**NPEPPS Aminopeptidase, Bos taurus [E1BP91]**

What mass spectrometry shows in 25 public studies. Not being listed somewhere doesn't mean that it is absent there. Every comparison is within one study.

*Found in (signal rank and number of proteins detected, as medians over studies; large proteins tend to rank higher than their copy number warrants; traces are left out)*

  arcuate nucleus [no. 71 of 4300 (1 study)]
  rumen epithelium [no. 110 of 3000 (1 study)]
  cerebral cortex [no. 87 of 1200 (1 study)]
  submandibular gland [no. 170 of 3100 (1 study)]
  anterior pituitary [no. 260 of 3800 (1 study)]
  skeletal muscle [no. 160 of 940 (1 study)]
  kidney [no. 430 of 5200 (1 study)]
  oocytes [no. 190 of 840 (1 study)]
  MDBK cells [no. 390 of 3100 (1 study)]
  endometrial epithelial cells [no. 290 of 1700 (1 study)]
  MDBK cells (Bos taurus with Caprine alphaherpesvirus 1) [no. 430 of 3100 (1 study)]
  granulosa cells [no. 540 of 4100 (1 study)]
  longissimus thoracis muscle [no. 240 of 600 (1 study)]
  testis [no. 700 of 4400 (1 study)]
  vitreous humor [no. 420 of 1200 (1 study)]
  peripheral blood lymphocytes [no. 540 of 1900 (1 study)]
  corpus luteum [no. 520 of 1700 (1 study)]
  milk somatic cells [no. 610 of 1500 (1 study)]
  8-12 cell embryo [no. 700 of 1600 (1 study)]
  cumulus cells [no. 880 of 2100 (1 study)]
  blastocyst [no. 900 of 2200 (2 studies, 640 to 1200)]
  embryo [no. 850 of 1700 (1 study)]
  4-6 cell embryo [no. 880 of 1600 (1 study)]
  sperm [no. 1100 of 2100 (2 studies, 1000 to 1200)]
  myoblasts [no. 2200 of 4800 (1 study)]

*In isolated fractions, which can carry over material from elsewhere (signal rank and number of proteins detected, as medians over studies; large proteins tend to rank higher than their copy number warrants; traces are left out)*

  lens cortex, insoluble fraction [no. 180 of 1200 (1 study)]
  lens cortex, soluble fraction [no. 150 of 710 (1 study)]

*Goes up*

  corpus luteum of German Fleckvieh dairy cows | pregnancy month >7 vs month 1-2 | 1.8× (n=8)
  primary bovine myoblast lines derived from skeletal muscle and expanded in culture | conventional differentiation medium vs undifferentiated myoblasts in myoblast medium | 1.7× (n=2)

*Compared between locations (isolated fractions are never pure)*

  insoluble fraction of lens cortex fiber cells from bovine lenses | outer cortex region 2 vs inner cortex | 1.5× lower (n=4)